## T-complex protein 1 subunit epsilon (RHTO_00615) in Rhodotorula toruloides

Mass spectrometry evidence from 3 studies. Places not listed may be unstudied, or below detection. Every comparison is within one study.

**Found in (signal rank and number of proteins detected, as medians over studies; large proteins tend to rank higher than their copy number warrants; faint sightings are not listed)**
cultured cells | no. 340 of 2800 (3 studies, 290 to 460)

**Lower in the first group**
Rhodotorula toruloides cells grown on xylose in batch bioreactors | 120 h stationary phase vs 48 h exponential phase | 1.7-fold (n=3)
Rhodotorula toruloides cells grown on xylose in batch bioreactors | 168 h late stationary phase vs 48 h exponential phase | 1.6-fold (n=3)